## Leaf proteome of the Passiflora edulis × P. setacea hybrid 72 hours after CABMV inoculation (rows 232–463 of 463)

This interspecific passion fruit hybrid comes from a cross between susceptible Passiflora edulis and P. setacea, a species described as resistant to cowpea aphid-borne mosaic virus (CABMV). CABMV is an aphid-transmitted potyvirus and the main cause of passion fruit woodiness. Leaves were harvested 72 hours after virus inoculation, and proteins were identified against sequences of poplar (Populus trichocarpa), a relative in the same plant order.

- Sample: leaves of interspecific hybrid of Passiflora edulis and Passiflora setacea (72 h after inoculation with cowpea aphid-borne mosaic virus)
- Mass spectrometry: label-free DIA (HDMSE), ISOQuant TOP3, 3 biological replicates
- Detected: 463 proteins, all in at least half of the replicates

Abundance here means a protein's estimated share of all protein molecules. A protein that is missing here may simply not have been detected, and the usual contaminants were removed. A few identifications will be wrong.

| rank | gene | protein id | description | share (%) | found in |
| --- | --- | --- | --- | --- | --- |
| 232 | POPTR_003G129500v3 | A0A2K2B695 | Uncharacterized protein | 0.085 | 3/3 |
| 233 | POPTR_006G125500v3 | A0A2K2A173 | Uncharacterized protein | 0.084 | 3/3 |
| 234 | POPTR_008G077400v3 | A0A2K1ZDK6 | phosphoglycolate phosphatase | 0.084 | 3/3 |
| 235 | POPTR_004G173700v3 | A0A2K2AW32 | Uncharacterized protein | 0.084 | 3/3 |
| 236 | POPTR_001G286900v3 | A0A2K2C585 | Uncharacterized protein | 0.084 | 3/3 |
| 237 | POPTR_010G100500v3 | A0A2K1YRQ9 | Glutamate decarboxylase | 0.084 | 3/3 |
| 238 | A9PGV9 | A9PGV9 | NADP-dependent oxidoreductase domain-containing protein | 0.083 | 3/3 |
| 239 | POPTR_001G060200v3 | A0A2K2BT42 | Peptidyl-prolyl cis-trans isomerase | 0.083 | 3/3 |
| 240 | POPTR_017G017500v3 | A0A2K1X1Z7 | Peptidylprolyl isomerase | 0.083 | 3/3 |
| 241 | POPTR_003G173900v3 | U5GJN6 | Uncharacterized protein | 0.082 | 3/3 |
| 242 | POPTR_002G124200v3 | A0A2K2BHS9 | Uncharacterized protein | 0.081 | 3/3 |
| 243 | POPTR_008G192500v3 | B9HLV5 | Pyruvate dehydrogenase E1 component subunit alpha | 0.081 | 3/3 |
| 244 | POPTR_008G020200v3 | B9HKP8 | argininosuccinate synthase | 0.081 | 3/3 |
| 245 | POPTR_001G042700v3 | B9N9W6 | Heat shock 70 kDa protein | 0.079 | 3/3 |
| 246 | POPTR_013G006100v3 | A0A2K1XYX6 | Uncharacterized protein | 0.079 | 3/3 |
| 247 | POPTR_001G304000v3 | A0A2K2C651 | Polyadenylate-binding protein | 0.078 | 3/3 |
| 248 | POPTR_005G092600v3 | A9P953 | ATP-dependent Clp protease proteolytic subunit | 0.078 | 3/3 |
| 249 | POPTR_004G117800v3 | B9H0I1 | UDP-arabinopyranose mutase | 0.078 | 3/3 |
| 250 | POPTR_008G105300v3 | A0A2K1ZF43 | Uncharacterized protein | 0.078 | 3/3 |
| 251 | POPTR_002G082300v3 | B9GU28 | Delta-aminolevulinic acid dehydratase | 0.076 | 3/3 |
| 252 | POPTR_002G171700v3 | B9GR19 | Peptidase A1 domain-containing protein | 0.074 | 3/3 |
| 253 | POPTR_014G022800v3 | B9MVW0 | D-3-phosphoglycerate dehydrogenase | 0.073 | 3/3 |
| 254 | POPTR_015G062100v3 | A0A2K1XIU5 | Ribulose-phosphate 3-epimerase | 0.073 | 3/3 |
| 255 | POPTR_009G133800v3 | A9PCR5 | Proteasome subunit alpha type | 0.072 | 3/3 |
| 256 | POPTR_002G066200v3 | A0A2K2BEJ9 | Uncharacterized protein | 0.072 | 3/3 |
| 257 | POPTR_009G013400v3 | U5G5N9 | Uncharacterized protein | 0.071 | 3/3 |
| 258 | POPTR_014G164900v3 | A0A2K1XWY9 | Uncharacterized protein | 0.071 | 3/3 |
| 259 | POPTR_005G239200v3 | A0A2K2ALN9 | Chlorophyll a-b binding protein, chloroplastic | 0.071 | 3/3 |
| 260 | POPTR_008G031700v3 | A0A2K1ZAW6 | Uncharacterized protein | 0.07 | 3/3 |
| 261 | POPTR_001G346100v3 | A9PBU0 | Ribosomal protein L7/L12 C-terminal domain-containing protein | 0.07 | 3/3 |
| 262 | POPTR_012G102400v3 | A0A2K1YBP7 | GH18 domain-containing protein | 0.069 | 3/3 |
| 263 | POPTR_006G100500v3 | B9HCW7 | PdxS/SNZ N-terminal domain-containing protein | 0.069 | 3/3 |
| 264 | POPTR_005G254100v3 | A0A2K2AMG8 | Uncharacterized protein | 0.069 | 3/3 |
| 265 | POPTR_006G034300v3 | A0A2K1ZW81 | PsbP C-terminal domain-containing protein | 0.069 | 3/3 |
| 266 | POPTR_008G013700v3 | A0A2K1Z9Z5 | Glycoside hydrolase family 3 N-terminal domain-containing protein | 0.069 | 3/3 |
| 267 | POPTR_011G079700v3 | A0A2K1YH41 | 3-oxoacyl-[acyl-carrier-protein] synthase | 0.068 | 3/3 |
| 268 | POPTR_008G097400v3 | A0A2K1ZEP0 | Pterin-binding domain-containing protein | 0.067 | 3/3 |
| 269 | POPTR_009G150600v3 | B9HQK2 | UDP-glucuronate decarboxylase | 0.067 | 3/3 |
| 270 | POPTR_017G099100v3 | B9N6N2 | UDP-arabinopyranose mutase | 0.066 | 3/3 |
| 271 | POPTR_001G051700v3 | B9GMG3 | dihydroxy-acid dehydratase | 0.066 | 3/3 |
| 272 | POPTR_015G064200v3 | A0A2K1XIZ4 | Aldehyde dehydrogenase domain-containing protein | 0.065 | 3/3 |
| 273 | POPTR_001G321600v3 | B9GFI5 | Uncharacterized protein | 0.065 | 3/3 |
| 274 | POPTR_001G197900v3 | A9PA53 | RNA helicase | 0.065 | 3/3 |
| 275 | POPTR_006G197700v3 | A0A2K2A4Z2 | Uncharacterized protein | 0.064 | 3/3 |
| 276 | POPTR_001G004500v3 | A9P967 | Mitochondrial substrate carrier family protein | 0.064 | 3/3 |
| 277 | POPTR_012G123500v3 | A0A2K1YCL9 | Proteasome endopeptidase complex | 0.064 | 3/3 |
| 278 | POPTR_001G042600v3 | B9N9W5 | Uncharacterized protein | 0.064 | 3/3 |
| 279 | POPTR_012G078700v3 | B9I383 | aldehyde dehydrogenase (NAD(+)) | 0.064 | 3/3 |
| 280 | POPTR_018G106800v3 | A0A2K1WZ20 | Uncharacterized protein | 0.063 | 3/3 |
| 281 | POPTR_015G112900v3 | A0A2K1XLJ4 | Uncharacterized protein | 0.063 | 3/3 |
| 282 | POPTR_011G112700v3 | A0A2K1YIN6 | Uncharacterized protein | 0.063 | 3/3 |
| 283 | POPTR_014G155200v3 | A0A2K1XWA7 | Uncharacterized protein | 0.061 | 3/3 |
| 284 | POPTR_012G101100v3 | B9I3U7 | UDP-arabinopyranose mutase | 0.061 | 3/3 |
| 285 | POPTR_017G081000v3 | A0A2K1X4Y3 | Tubulin alpha chain | 0.061 | 3/3 |
| 286 | POPTR_014G049400v3 | A0A2K1XQM7 | Uncharacterized protein | 0.061 | 3/3 |
| 287 | POPTR_012G095200v3 | A0A2K1YBD4 | Aspartyl aminopeptidase | 0.061 | 3/3 |
| 288 | POPTR_001G218700v3 | A0A2K2C1M8 | Uncharacterized protein | 0.06 | 3/3 |
| 289 | POPTR_009G153900v3 | A0A2K1Z8D7 | Uncharacterized protein | 0.059 | 3/3 |
| 290 | POPTR_002G214100v3 | A0A2K2BMB9 | Uncharacterized protein | 0.059 | 3/3 |
| 291 | POPTR_001G285500v3 | B9GJ14 | Heat shock 70 kDa protein, mitochondrial | 0.058 | 3/3 |
| 292 | POPTR_011G007600v3 | A0A2K1YE04 | Uncharacterized protein | 0.058 | 3/3 |
| 293 | POPTR_003G126800v3 | B9GWI1 | Tubulin beta chain | 0.058 | 3/3 |
| 294 | POPTR_008G055500v3 | A0A2K1ZCB7 | Uncharacterized protein | 0.058 | 3/3 |
| 295 | POPTR_012G096400v3 | B9I3Q0 | Translation elongation factor EF1B beta/delta subunit guanine nucleotide exchange domain-containing protein | 0.057 | 3/3 |
| 296 | POPTR_002G034100v3 | A9PFJ3 | Uncharacterized protein | 0.056 | 3/3 |
| 297 | POPTR_001G061400v3 | B9GMQ4 | Pyruvate dehydrogenase E1 component subunit beta | 0.056 | 3/3 |
| 298 | POPTR_003G055800v3 | A0A2K2B212 | Uncharacterized protein | 0.056 | 3/3 |
| 299 | POPTR_008G100000v3 | A0A2K1YUE7 | Uncharacterized protein | 0.056 | 3/3 |
| 300 | POPTR_016G101100v3 | B9IFW9 | Uncharacterized protein | 0.054 | 3/3 |
| 301 | POPTR_005G015100v3 | B9N4Q4 | Uncharacterized protein | 0.054 | 3/3 |
| 302 | POPTR_006G253100v3 | B9HA46 | RNA helicase | 0.054 | 3/3 |
| 303 | POPTR_008G107600v3 | A0A2K1ZF85 | dihydrolipoyl dehydrogenase | 0.054 | 3/3 |
| 304 | POPTR_002G012000v3 | A0A2K2BBP3 | Uncharacterized protein | 0.054 | 3/3 |
| 305 | POPTR_008G135700v3 | A0A2K1ZGR1 | Uncharacterized protein | 0.053 | 3/3 |
| 306 | METK5 | A9PHE9 | S-adenosylmethionine synthase 5 | 0.053 | 3/3 |
| 307 | POPTR_008G038100v3 | A0A2K1ZBA4 | Uncharacterized protein | 0.053 | 3/3 |
| 308 | POPTR_001G102400v3 | A0A2K2BVF3 | Uncharacterized protein | 0.052 | 3/3 |
| 309 | POPTR_004G074400v3 | U5GHY0 | UTP--glucose-1-phosphate uridylyltransferase | 0.051 | 3/3 |
| 310 | POPTR_001G013500v3 | A0A2K2BQR3 | Uncharacterized protein | 0.051 | 3/3 |
| 311 | POPTR_003G184000v3 | A0A2K2B949 | Heat shock 70 kDa protein | 0.051 | 3/3 |
| 312 | POPTR_004G013200v3 | A0A2K2AND4 | Uncharacterized protein | 0.05 | 3/3 |
| 313 | POPTR_004G014800v3 | B9H1A7 | F-ATPase gamma subunit | 0.05 | 3/3 |
| 314 | POPTR_001G251700v3 | A0A2K2C3E8 | Peptidyl-prolyl cis-trans isomerase | 0.049 | 3/3 |
| 315 | A9PEI3 | A9PEI3 | acetyl-CoA C-acyltransferase | 0.049 | 3/3 |
| 316 | POPTR_012G106500v3 | A0A2K1YBW7 | Alpha-mannosidase | 0.049 | 3/3 |
| 317 | POPTR_004G190900v3 | A0A2K2AWY6 | Uncharacterized protein | 0.048 | 3/3 |
| 318 | POPTR_007G060900v3 | B9N915 | Aconitate hydratase | 0.048 | 3/3 |
| 319 | POPTR_004G089300v3 | B9H384 | Uncharacterized protein | 0.047 | 3/3 |
| 320 | POPTR_004G210000v3 | A0A2K2AXY7 | Uncharacterized protein | 0.046 | 3/3 |
| 321 | POPTR_005G108100v3 | A0A2K2AEZ9 | Aconitate hydratase | 0.045 | 3/3 |
| 322 | POPTR_004G142300v3 | A0A2K2AUM6 | Peptidase M16C associated domain-containing protein | 0.045 | 3/3 |
| 323 | POPTR_013G043000v3 | A0A2K1Y0V8 | Uncharacterized protein | 0.045 | 3/3 |
| 324 | POPTR_003G072800v3 | B9GXZ8 | Pectinesterase | 0.044 | 3/3 |
| 325 | POPTR_010G117900v3 | A0A2K1YSP3 | Fructose-bisphosphate aldolase | 0.043 | 3/3 |
| 326 | POPTR_014G079900v3 | A0A2K1XS73 | Uncharacterized protein | 0.043 | 3/3 |
| 327 | POPTR_006G038400v3 | A0A2K1ZWE2 | Uncharacterized protein | 0.043 | 3/3 |
| 328 | POPTR_015G092700v3 | A0A2K1XKF4 | Uncharacterized protein | 0.043 | 3/3 |
| 329 | POPTR_003G190800v3 | A0A2K2B9G6 | Uncharacterized protein | 0.043 | 3/3 |
| 330 | POPTR_015G098600v3 | B9IFD8 | Uncharacterized protein | 0.043 | 3/3 |
| 331 | POPTR_002G215900v3 | A0A2K2BMF5 | Elongation factor Tu | 0.042 | 3/3 |
| 332 | POPTR_001G456800v3 | A0A2K2CDT8 | Thioredoxin reductase | 0.041 | 3/3 |
| 333 | POPTR_015G065900v3 | A0A2K1XJ13 | Uncharacterized protein | 0.041 | 3/3 |
| 334 | POPTR_006G032000v3 | A0A2K1ZW46 | Uncharacterized protein | 0.041 | 3/3 |
| 335 | POPTR_T081100v3 | A0A2K1R7E4 | Uncharacterized protein | 0.041 | 3/3 |
| 336 | POPTR_002G234000v3 | A0A2K2BNB3 | NADP-dependent oxidoreductase domain-containing protein | 0.041 | 3/3 |
| 337 | POPTR_012G017600v3 | B9I1Y2 | Uncharacterized protein | 0.04 | 3/3 |
| 338 | POPTR_004G074900v3 | A0A2K2ARA3 | Isocitrate dehydrogenase | 0.04 | 3/3 |
| 339 | POPTR_005G083100v3 | A0A2K2ADH5 | Uncharacterized protein | 0.039 | 3/3 |
| 340 | POPTR_004G065200v3 | B9H2B3 | (S)-2-hydroxy-acid oxidase | 0.039 | 3/3 |
| 341 | POPTR_001G162900v3 | B9N7I3 | Proteasome subunit alpha type | 0.039 | 3/3 |
| 342 | POPTR_015G111000v3 | B9ICE5 | Glutamate dehydrogenase | 0.038 | 3/3 |
| 343 | POPTR_001G376500v3 | A0A2K2CA23 | Malate dehydrogenase | 0.038 | 3/3 |
| 344 | POPTR_006G181500v3 | A0A2K2A437 | Ribosomal protein L5 C-terminal domain-containing protein | 0.038 | 3/3 |
| 345 | A9PBH6 | A9PBH6 | Enoyl-[acyl-carrier-protein] reductase [NADH], chloroplastic | 0.038 | 3/3 |
| 346 | POPTR_005G157700v3 | A0A2K2AHC1 | Uncharacterized protein | 0.037 | 3/3 |
| 347 | POPTR_008G102800v3 | A0A2K1ZEZ0 | Uncharacterized protein | 0.037 | 3/3 |
| 348 | POPTR_014G154500v3 | A0A2K1XWD3 | Uncharacterized protein | 0.037 | 3/3 |
| 349 | POPTR_017G029000v3 | U5FKA8 | Uncharacterized protein | 0.037 | 3/3 |
| 350 | POPTR_013G085700v3 | B9N146 | 4-hydroxy-4-methyl-2-oxoglutarate aldolase | 0.036 | 3/3 |
| 351 | A9PHJ4 | A9PHJ4 | 14-3-3 domain-containing protein | 0.036 | 3/3 |
| 352 | POPTR_001G249200v3 | A0A2K2C387 | ThiC-associated domain-containing protein | 0.036 | 3/3 |
| 353 | POPTR_001G253300v3 | U5GWU4 | Uncharacterized protein | 0.036 | 3/3 |
| 354 | POPTR_001G383500v3 | A0A2K2CAD0 | Uncharacterized protein | 0.036 | 3/3 |
| 355 | POPTR_007G009100v3 | A0A2K1ZM47 | Malate dehydrogenase | 0.036 | 3/3 |
| 356 | POPTR_003G181200v3 | B9GVJ7 | 40S ribosomal protein S12 | 0.036 | 3/3 |
| 357 | POPTR_012G034000v3 | A0A2K1Y883 | Pyruvate kinase | 0.036 | 3/3 |
| 358 | POPTR_006G078200v3 | A0A2K1ZYM0 | Uncharacterized protein | 0.034 | 3/3 |
| 359 | POPTR_006G216600v3 | A0A2K2A5X5 | Uncharacterized protein | 0.034 | 3/3 |
| 360 | POPTR_009G146000v3 | B9HQV8 | NADP-dependent oxidoreductase domain-containing protein | 0.034 | 3/3 |
| 361 | POPTR_008G113700v3 | A0A2K1ZFK2 | 6-phosphogluconate dehydrogenase, decarboxylating | 0.033 | 3/3 |
| 362 | POPTR_003G112900v3 | A0A2K2B5E7 | Uncharacterized protein | 0.033 | 3/3 |
| 363 | POPTR_008G167400v3 | A0A2K1ZII2 | NADP-dependent oxidoreductase domain-containing protein | 0.033 | 3/3 |
| 364 | POPTR_006G136700v3 | U5GAL7 | Sucrose synthase | 0.032 | 3/3 |
| 365 | POPTR_008G144100v3 | U5G5S8 | AAA+ ATPase domain-containing protein | 0.032 | 3/3 |
| 366 | POPTR_014G177500v3 | B9IB28 | Carboxypeptidase | 0.032 | 3/3 |
| 367 | POPTR_001G010800v3 | B9GLK3 | Formate--tetrahydrofolate ligase | 0.032 | 3/3 |
| 368 | A9PFR8 | A9PFR8 | Glycoside hydrolase | 0.032 | 3/3 |
| 369 | POPTR_008G161600v3 | A0A2K1ZI72 | Uncharacterized protein | 0.031 | 3/3 |
| 370 | A9PGE4 | A9PGE4 | 3-hydroxyacyl-[acyl-carrier-protein] dehydratase | 0.031 | 3/3 |
| 371 | POPTR_009G079700v3 | B9HN74 | Heat shock 70 kDa protein, mitochondrial | 0.031 | 3/3 |
| 372 | POPTR_004G175800v3 | A0A2K2AW98 | Uncharacterized protein | 0.031 | 3/3 |
| 373 | POPTR_010G162800v3 | A9PBD0 | Eukaryotic translation initiation factor 5A | 0.03 | 3/3 |
| 374 | POPTR_015G070600v3 | A0A2K1XJA5 | Uncharacterized protein | 0.03 | 3/3 |
| 375 | POPTR_006G083100v3 | A0A2K1ZYW7 | Uncharacterized protein | 0.03 | 3/3 |
| 376 | POPTR_009G115000v3 | A0A2K1Z6C2 | Uncharacterized protein | 0.03 | 3/3 |
| 377 | POPTR_005G140800v3 | A0A2K2AGL2 | Uncharacterized protein | 0.03 | 3/3 |
| 378 | POPTR_008G002500v3 | A9PFJ7 | Pyruvate kinase | 0.029 | 3/3 |
| 379 | POPTR_001G095800v3 | B9GL99 | 6-phosphogluconate dehydrogenase, decarboxylating | 0.029 | 3/3 |
| 380 | POPTR_012G070600v3 | B9I306 | DUF1118 domain-containing protein | 0.029 | 3/3 |
| 381 | POPTR_010G038400v3 | A0A2K1YNG1 | Uncharacterized protein | 0.028 | 3/3 |
| 382 | POPTR_012G134900v3 | A0A2K1YD54 | Uncharacterized protein | 0.027 | 3/3 |
| 383 | POPTR_014G138100v3 | A0A2K1XVA5 | Elongation factor Tu | 0.027 | 3/3 |
| 384 | POPTR_017G146600v3 | A0A2K1X828 | Histidine kinase/HSP90-like ATPase domain-containing protein | 0.027 | 3/3 |
| 385 | POPTR_013G102800v3 | A0A2K1Y3T9 | NADH:flavin oxidoreductase/NADH oxidase N-terminal domain-containing protein | 0.027 | 3/3 |
| 386 | POPTR_017G001200v3 | A0A2K1X188 | Guanosine nucleotide diphosphate dissociation inhibitor | 0.027 | 3/3 |
| 387 | POPTR_007G146600v3 | B9HGA2 | Guanosine nucleotide diphosphate dissociation inhibitor | 0.027 | 3/3 |
| 388 | POPTR_009G152800v3 | A0A2K1Z8A2 | Uncharacterized protein | 0.026 | 3/3 |
| 389 | POPTR_004G204300v3 | A0A2K2AXK4 | Isopropylmalate dehydrogenase-like domain-containing protein | 0.026 | 3/3 |
| 390 | POPTR_008G112700v3 | A0A2K1ZFI3 | Uncharacterized protein | 0.026 | 3/3 |
| 391 | POPTR_006G184500v3 | B9HB22 | Cytosol aminopeptidase domain-containing protein | 0.025 | 3/3 |
| 392 | POPTR_013G055600v3 | A0A2K1Y1G1 | Uncharacterized protein | 0.025 | 3/3 |
| 393 | POPTR_006G031000v3 | A0A2K1ZW30 | 26S proteasome regulatory subunit 6B homolog | 0.024 | 3/3 |
| 394 | POPTR_015G060300v3 | B9N4E1 | UDP-arabinopyranose mutase | 0.024 | 3/3 |
| 395 | POPTR_006G000300v3 | A0A2K1ZUH0 | Ras-related protein Rab11C | 0.024 | 3/3 |
| 396 | POPTR_009G103700v3 | B9HRZ1 | Uncharacterized protein | 0.024 | 3/3 |
| 397 | POPTR_003G161900v3 | B9GZ15 | Uncharacterized protein | 0.023 | 3/3 |
| 398 | POPTR_010G205800v3 | A0A2K1YXH1 | Uncharacterized protein | 0.023 | 3/3 |
| 399 | POPTR_002G220200v3 | A0A2K2BML2 | AAA+ ATPase domain-containing protein | 0.023 | 3/3 |
| 400 | POPTR_002G031400v3 | A0A2K2BCN9 | Uncharacterized protein | 0.022 | 3/3 |
| 401 | POPTR_012G036200v3 | A0A2K1Y8B6 | Succinate--CoA ligase | 0.022 | 3/3 |
| 402 | POPTR_006G236500v3 | A0A2K2A764 | Malic enzyme | 0.021 | 3/3 |
| 403 | POPTR_002G069000v3 | A0A2K2BES6 | Fructose-1,6-bisphosphatase, cytosolic | 0.021 | 3/3 |
| 404 | POPTR_011G152200v3 | A0A2K1YKP7 | Starch synthase, chloroplastic/amyloplastic | 0.021 | 3/3 |
| 405 | POPTR_010G058100v3 | B9HT94 | Proteasome subunit beta type | 0.021 | 3/3 |
| 406 | POPTR_002G234300v3 | A0A2K2BNB9 | Uncharacterized protein | 0.021 | 3/3 |
| 407 | POPTR_003G120300v3 | A0A2K2B5T8 | 3-hydroxy-3-methylglutaryl coenzyme A synthase | 0.02 | 3/3 |
| 408 | POPTR_004G195300v3 | U5GGG4 | T-complex protein 1 subunit eta | 0.02 | 3/3 |
| 409 | POPTR_002G186300v3 | B9GTA7 | Protoporphyrinogen oxidase | 0.019 | 3/3 |
| 410 | POPTR_015G092800v3 | A9PB19 | adenylate kinase | 0.019 | 3/3 |
| 411 | POPTR_004G053400v3 | A9PH44 | Mg-protoporphyrin IX chelatase | 0.019 | 3/3 |
| 412 | POPTR_001G356900v3 | A0A2K2C911 | Uncharacterized protein | 0.018 | 3/3 |
| 413 | POPTR_003G004000v3 | A9PFI0 | Uncharacterized protein | 0.018 | 3/3 |
| 414 | POPTR_003G212700v3 | A0A2K2BAG2 | Enoyl-[acyl-carrier-protein] reductase [NADH], chloroplastic | 0.018 | 3/3 |
| 415 | POPTR_011G150700v3 | A0A2K1YKM0 | Uncharacterized protein | 0.017 | 3/3 |
| 416 | POPTR_001G450800v3 | A0A2K2CDH5 | Uncharacterized protein | 0.017 | 3/3 |
| 417 | POPTR_004G054200v3 | A0A2K2AQ98 | Malate dehydrogenase | 0.017 | 3/3 |
| 418 | POPTR_T134200v3 | U5GM06 | Uncharacterized protein | 0.017 | 3/3 |
| 419 | POPTR_003G040800v3 | A0A2K2B1A7 | Uncharacterized protein | 0.016 | 3/3 |
| 420 | POPTR_003G113500v3 | A0A2K2B5F0 | Elongation factor G, mitochondrial | 0.016 | 3/3 |
| 421 | POPTR_016G025500v3 | A0A2K1X9P4 | Uncharacterized protein | 0.016 | 3/3 |
| 422 | POPTR_007G129700v3 | B9HH42 | fructokinase | 0.016 | 3/3 |
| 423 | POPTR_001G004600v3 | A9P7T6 | Tubulin alpha chain | 0.015 | 3/3 |
| 424 | POPTR_003G004700v3 | A0A2K2AZJ7 | Uncharacterized protein | 0.015 | 3/3 |
| 425 | POPTR_010G145800v3 | A0A2K1YU22 | Uncharacterized protein | 0.015 | 3/3 |
| 426 | POPTR_008G169100v3 | A0A2K1ZIL7 | Uncharacterized protein | 0.015 | 3/3 |
| 427 | POPTR_001G351400v3 | A0A2K2C8N8 | peptidylprolyl isomerase | 0.015 | 3/3 |
| 428 | POPTR_001G371900v3 | B9GG14 | Ferredoxin--NADP reductase, chloroplastic | 0.015 | 3/3 |
| 429 | POPTR_008G132500v3 | A0A2K1ZGI7 | phosphoglucomutase (alpha-D-glucose-1,6-bisphosphate-dependent) | 0.014 | 3/3 |
| 430 | POPTR_007G143800v3 | B9HGG5 | Enoyl reductase (ER) domain-containing protein | 0.014 | 3/3 |
| 431 | POPTR_010G254900v3 | A0A2K1Z094 | Pyruvate kinase | 0.014 | 3/3 |
| 432 | POPTR_004G189900v3 | A9PEH3 | UDP-glucuronate decarboxylase | 0.014 | 3/3 |
| 433 | POPTR_010G255200v3 | A0A2K1Z097 | Alpha-galactosidase | 0.014 | 2/3 |
| 434 | CCOAOMT2 | O65922 | Caffeoyl-CoA O-methyltransferase 2 | 0.013 | 3/3 |
| 435 | POPTR_009G124100v3 | A0A2K1Z6X3 | Fructose-bisphosphate aldolase | 0.013 | 3/3 |
| 436 | POPTR_008G149100v3 | A0A2K1ZHI3 | Uncharacterized protein | 0.013 | 3/3 |
| 437 | POPTR_0217s00210g | U7DYF7 | Linamarase family protein | 0.013 | 3/3 |
| 438 | POPTR_019G024600v3 | B9IPF2 | GDSL-motif lipase/hydrolase family protein | 0.013 | 3/3 |
| 439 | POPTR_008G159400v3 | A0A2K1ZI38 | MPBQ/MBSQ family SAM-binding methyltransferase profile domain-containing protein | 0.012 | 3/3 |
| 440 | POPTR_005G164500 | A9PBC6 | 14-3-3 domain-containing protein | 0.011 | 3/3 |
| 441 | POPTR_018G053700v3 | A0A2K1WW82 | Uncharacterized protein | 0.0094 | 3/3 |
| 442 | POPTR_010G171600v3 | B9HY30 | Phosphoglycerate kinase | 0.0094 | 3/3 |
| 443 | POPTR_010G210200v3 | A0A2K1YXR8 | Uncharacterized protein | 0.009 | 3/3 |
| 444 | POPTR_T059200v3 | B9MX23 | Glutamate decarboxylase | 0.0088 | 3/3 |
| 445 | POPTR_004G075200v3 | A0A2K2AR96 | Glutamate decarboxylase | 0.0088 | 3/3 |
| 446 | POPTR_016G025000v3 | A0A2K1X9N3 | Uncharacterized protein | 0.0086 | 3/3 |
| 447 | POPTR_006G260200v3 | A0A2K2A8K4 | Aspartate aminotransferase | 0.0071 | 3/3 |
| 448 | POPTR_010G218600v3 | A9PDD3 | Elongation factor 1-alpha | 0.0068 | 3/3 |
| 449 | POPTR_002G047100v3 | A0A2K2BDG8 | Uncharacterized protein | 0.0061 | 3/3 |
| 450 | A9P9L3 | A9P9L3 | fructose-bisphosphate aldolase | 0.006 | 3/3 |
| 451 | POPTR_010G205700v3 | B9NBF4 | Uncharacterized protein | 0.0058 | 3/3 |
| 452 | POPTR_012G080900v3 | U5FXK8 | Uncharacterized protein | 0.0057 | 3/3 |
| 453 | POPTR_017G108200v3 | A0A2K1X692 | Uncharacterized protein | 0.005 | 3/3 |
| 454 | POPTR_008G187400v3 | B9HLR6 | Aminotransferase class I/classII large domain-containing protein | 0.0043 | 3/3 |
| 455 | POPTR_015G102600v3 | A0A2K1XKY1 | Uncharacterized protein | 0.0042 | 3/3 |
| 456 | POPTR_008G067300v3 | B9HHN0 | Chlorophyll a-b binding protein, chloroplastic | 0.004 | 3/3 |
| 457 | POPTR_007G011200v3 | A0A2K1ZMC9 | Uncharacterized protein | 0.0038 | 2/3 |
| 458 | POPTR_009G143000v3 | U5G4C0 | NmrA-like domain-containing protein | 0.0037 | 2/3 |
| 459 | POPTR_008G037700v3 | A9PDR2 | N-acetyltransferase domain-containing protein | 0.0026 | 2/3 |
| 460 | A9PAI8 | A9PAI8 | N-acetyltransferase domain-containing protein | 0.0026 | 2/3 |
| 461 | POPTR_001G040100v3 | A0A2K2BS42 | Uncharacterized protein | 0.0021 | 3/3 |
| 462 | A9PHI5 | A9PHI5 | 33 kDa subunit of oxygen evolving system of photosystem II | 0.002 | 3/3 |
| 463 | A9PC18 | A9PC18 | glutamine synthetase | 0.0015 | 3/3 |